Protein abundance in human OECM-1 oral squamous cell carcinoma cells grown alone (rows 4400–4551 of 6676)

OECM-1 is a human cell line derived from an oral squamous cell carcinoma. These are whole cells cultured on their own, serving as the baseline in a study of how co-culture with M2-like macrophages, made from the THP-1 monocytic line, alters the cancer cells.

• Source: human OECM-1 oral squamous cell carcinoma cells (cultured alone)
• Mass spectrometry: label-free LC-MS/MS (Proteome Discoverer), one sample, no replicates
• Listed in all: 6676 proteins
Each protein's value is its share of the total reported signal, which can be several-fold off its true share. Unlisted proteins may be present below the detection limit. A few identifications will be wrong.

rank	gene	protein name	share (ppm)
4400	SERINC1	Serine incorporator 1	6.3
4401	CDC34	Ubiquitin-conjugating enzyme E2 R1	6.3
4402	BNIP3	BCL2/adenovirus E1B 19 kDa protein-interacting protein 3	6.3
4403	RAPH1	Ras-associated and pleckstrin homology domains-containing protein 1	6.3
4404	ARHGAP12	Rho GTPase-activating protein 12	6.3
4405	SRPK2	SRSF protein kinase 2	6.3
4406	MINPP1	Multiple inositol polyphosphate phosphatase 1	6.3
4407	MRPS6	Small ribosomal subunit protein bS6m	6.3
4408	NCK2	Cytoplasmic protein NCK2	6.3
4409	MCM3AP	Germinal-center associated nuclear protein	6.2
4410	MAN1A2	Mannosyl-oligosaccharide 1,2-alpha-mannosidase IB	6.2
4411	HMOX1	Heme oxygenase 1	6.2
4412	GLE1	mRNA export factor GLE1	6.2
4413	RERE	Arginine-glutamic acid dipeptide repeats protein	6.2
4414	DAAM2	Disheveled-associated activator of morphogenesis 2	6.2
4415	TBCEL	Tubulin-specific chaperone cofactor E-like protein	6.2
4416	MARS2	Methionine--tRNA ligase, mitochondrial	6.2
4417	ARHGEF40	Rho guanine nucleotide exchange factor 40	6.2
4418	AKAP11	A-kinase anchor protein 11	6.2
4419	PGGT1B	Geranylgeranyl transferase type-1 subunit beta	6.2
4420	MYD88	Myeloid differentiation primary response protein MyD88	6.2
4421	BABAM1	BRISC and BRCA1-A complex member 1	6.2
4422	SPATS2	Spermatogenesis-associated serine-rich protein 2	6.2
4423	UNG	Uracil-DNA glycosylase	6.2
4424	ZNF318	Zinc finger protein 318	6.2
4425	TAF4	Transcription initiation factor TFIID subunit 4	6.2
4426	MRPL30	Large ribosomal subunit protein uL30m	6.1
4427	MOSPD1	Motile sperm domain-containing protein 1	6.1
4428	UQCR10	Cytochrome b-c1 complex subunit 9	6.1
4429	DDX52	Probable ATP-dependent RNA helicase DDX52	6.1
4430	AMZ2	Archaemetzincin-2	6.1
4431	TSEN15	tRNA-splicing endonuclease subunit Sen15	6.1
4432	SDSL	Serine dehydratase-like	6.1
4433	GPATCH8	G patch domain-containing protein 8	6.1
4434	CNOT2	CCR4-NOT transcription complex subunit 2	6.1
4435	ACY1	Aminoacylase-1	6.1
4436	ORC6	Origin recognition complex subunit 6	6.1
4437	USP3	Ubiquitin carboxyl-terminal hydrolase 3	6.1
4438	MRPL23	Large ribosomal subunit protein uL23m	6.1
4439	ACTR5	Actin-related protein 5	6.1
4440	ISOC2	Isochorismatase domain-containing protein 2	6.1
4441	CREB1	Cyclic AMP-responsive element-binding protein 1	6.1
4442	CYTH1	Cytohesin-1	6.1
4443	GTPBP10	GTP-binding protein 10	6
4444	HDAC6	Protein deacetylase HDAC6	6
4445	ABL1	Tyrosine-protein kinase ABL1	6
4446	DLG5	Disks large homolog 5	6
4447	PIK3C3	Phosphatidylinositol 3-kinase catalytic subunit type 3	6
4448	PLPP2	Phospholipid phosphatase 2	6
4449	ANKMY2	Ankyrin repeat and MYND domain-containing protein 2	6
4450	HACL1	2-hydroxyacyl-CoA lyase 1	6
4451	PCNT	Pericentrin	6
4452	MED16	Mediator of RNA polymerase II transcription subunit 16	6
4453	MGST3	Glutathione S-transferase 3, mitochondrial	6
4454	NDUFA2	NADH dehydrogenase [ubiquinone] 1 alpha subcomplex subunit 2	6
4455	KATNB1	Katanin p80 WD40 repeat-containing subunit B1	6
4456	BIN3	Bridging integrator 3	6
4457	MBD2	Methyl-CpG-binding domain protein 2	6
4458	RREB1	Ras-responsive element-binding protein 1	5.9
4459	CHRAC1	Chromatin accessibility complex protein 1	5.9
4460	ALG11	GDP-Man:Man(3)GlcNAc(2)-PP-Dol alpha-1,2-mannosyltransferase	5.9
4461	EVI5	Ecotropic viral integration site 5 protein homolog	5.9
4462	TNIK	TRAF2 and NCK-interacting protein kinase	5.9
4463	DCBLD1	Discoidin, CUB and LCCL domain-containing protein 1	5.9
4464	SLMAP	Sarcolemmal membrane-associated protein	5.9
4465	ACBD6	Acyl-CoA-binding domain-containing protein 6	5.9
4466	BET1L	BET1-like protein	5.9
4467	MASTL	Serine/threonine-protein kinase greatwall	5.9
4468	PDZD11	PDZ domain-containing protein 11	5.9
4469	ITPK1	Inositol-tetrakisphosphate 1-kinase	5.9
4470	PUDP	Pseudouridine-5'-phosphatase	5.9
4471	VPS26B	Vacuolar protein sorting-associated protein 26B	5.9
4472	ASB6	Ankyrin repeat and SOCS box protein 6	5.9
4473	MGLL	Monoglyceride lipase	5.9
4474	CAP2	Adenylyl cyclase-associated protein 2	5.9
4475	UTP6	U3 small nucleolar RNA-associated protein 6 homolog	5.9
4476	MGP	Matrix Gla protein	5.9
4477	MPHOSPH8	M-phase phosphoprotein 8	5.9
4478	DMAC2	Distal membrane-arm assembly complex protein 2	5.9
4479	GORASP1	Golgi reassembly-stacking protein 1	5.8
4480	OXR1	Oxidation resistance protein 1	5.8
4481	TMEM230	Transmembrane protein 230	5.8
4482	ADAP1	Arf-GAP with dual PH domain-containing protein 1	5.8
4483	USP4	Ubiquitin carboxyl-terminal hydrolase 4	5.8
4484	HFE	Hereditary hemochromatosis protein	5.8
4485	RAB29	Ras-related protein Rab-7L1	5.8
4486	ABHD5	1-acylglycerol-3-phosphate O-acyltransferase ABHD5	5.8
4487	FBXO7	F-box only protein 7	5.8
4488	TMEM9B	Transmembrane protein 9B	5.8
4489	IKBKB	Inhibitor of nuclear factor kappa-B kinase subunit beta	5.8
4490	ODR4	Protein odr-4 homolog	5.8
4491	NME6	Nucleoside diphosphate kinase 6	5.8
4492	FBXO4	F-box only protein 4	5.8
4493	TAGLN	Transgelin	5.8
4494	METTL2B	tRNA N(3)-cytidine methyltransferase METTL2B	5.8
4495	BRCA1	Breast cancer type 1 susceptibility protein	5.7
4496	TIMM17B	Mitochondrial import inner membrane translocase subunit Tim17-B	5.7
4497	JPT1	Jupiter microtubule associated homolog 1	5.7
4498	TMEM14C	Transmembrane protein 14C	5.7
4499	AKT1S1	Proline-rich AKT1 substrate 1	5.7
4500	ZFP36L1	mRNA decay activator protein ZFP36L1	5.7
4501	REL	Proto-oncogene c-Rel	5.7
4502	LRATD2	Protein LRATD2	5.7
4503	NUBPL	Iron-sulfur cluster transfer protein NUBPL	5.7
4504	RNF113A	E3 ubiquitin-protein ligase RNF113A	5.7
4505	KATNAL1	Katanin p60 ATPase-containing subunit A-like 1	5.7
4506	RTN4IP1	NAD(P)H oxidoreductase RTN4IP1, mitochondrial	5.7
4507	VWA1	von Willebrand factor A domain-containing protein 1	5.7
4508	RALGAPB	Ral GTPase-activating protein subunit beta	5.7
4509	IGSF3	Immunoglobulin superfamily member 3	5.7
4510	ZCRB1	Zinc finger CCHC-type and RNA-binding motif-containing protein 1	5.7
4511	PFKFB3	6-phosphofructo-2-kinase/fructose-2,6-bisphosphatase 3	5.7
4512	ARMH3	Armadillo-like helical domain-containing protein 3	5.7
4513	FKBP14	Peptidyl-prolyl cis-trans isomerase FKBP14	5.6
4514	HAUS2	HAUS augmin-like complex subunit 2	5.6
4515	DOCK9	Dedicator of cytokinesis protein 9	5.6
4516	CBX8	Chromobox protein homolog 8	5.6
4517	FRMD8	FERM domain-containing protein 8	5.6
4518	PTPMT1	Phosphatidylglycerophosphatase and protein-tyrosine phosphatase 1	5.6
4519	TRAPPC6B	Trafficking protein particle complex subunit 6B	5.6
4520	SCFD2	Sec1 family domain-containing protein 2	5.6
4521	GOLT1B	Vesicle transport protein GOT1B	5.6
4522	YPEL5	Protein yippee-like 5	5.6
4523	EPHB2	Ephrin type-B receptor 2	5.6
4524	ANXA8	Annexin A8	5.6
4525	HYPK	Huntingtin-interacting protein K	5.6
4526	SENP8	Sentrin-specific protease 8	5.6
4527	AMDHD2	N-acetylglucosamine-6-phosphate deacetylase	5.6
4528	PRMT6	Protein arginine N-methyltransferase 6	5.6
4529	LRBA	Lipopolysaccharide-responsive and beige-like anchor protein	5.6
4530	AVL9	Late secretory pathway protein AVL9 homolog	5.6
4531	ISYNA1	Inositol-3-phosphate synthase 1	5.5
4532	CCDC9	Coiled-coil domain-containing protein 9	5.5
4533	LDAH	Lipid droplet-associated hydrolase	5.5
4534	TRIM47	E3 ubiquitin-protein ligase TRIM47	5.5
4535	FGD6	FYVE, RhoGEF and PH domain-containing protein 6	5.5
4536	CMC1	COX assembly mitochondrial protein homolog	5.5
4537	KDM6A	Lysine-specific demethylase 6A	5.5
4538	UBQLN4	Ubiquilin-4	5.5
4539	NOP10	H/ACA ribonucleoprotein complex subunit 3	5.5
4540	BTN2A1	Butyrophilin subfamily 2 member A1	5.5
4541	ALAD	Delta-aminolevulinic acid dehydratase	5.5
4542	NARF	Nuclear prelamin A recognition factor	5.5
4543	ARL8A	ADP-ribosylation factor-like protein 8A	5.5
4544	IFRD1	Interferon-related developmental regulator 1	5.5
4545	FBXO28	F-box only protein 28	5.5
4546	TBC1D17	TBC1 domain family member 17	5.5
4547	TBC1D22B	TBC1 domain family member 22B	5.5
4548	TMEM263	Transmembrane protein 263	5.5
4549	TSPAN13	Tetraspanin-13	5.5
4550	MIS18A	Protein Mis18-alpha	5.5
4551	ITM2B	Integral membrane protein 2B	5.4